# PSAT1 Phosphoserine aminotransferase in Oryctolagus cuniculus

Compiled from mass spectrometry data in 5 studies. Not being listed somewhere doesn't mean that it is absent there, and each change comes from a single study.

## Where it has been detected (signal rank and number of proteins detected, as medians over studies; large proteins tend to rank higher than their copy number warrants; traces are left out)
liver (Oryctolagus cuniculus with Rabbit haemorrhagic disease virus)	no. 110 of 1200 (1 study)
liver	no. 170 of 800 (3 studies, 99 to 200)
adipose-derived mesenchymal stem cells	no. 400 of 1800 (1 study)

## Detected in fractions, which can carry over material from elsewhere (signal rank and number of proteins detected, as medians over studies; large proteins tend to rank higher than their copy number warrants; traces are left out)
brain, extracellular vesicles	no. 280 of 1600 (1 study)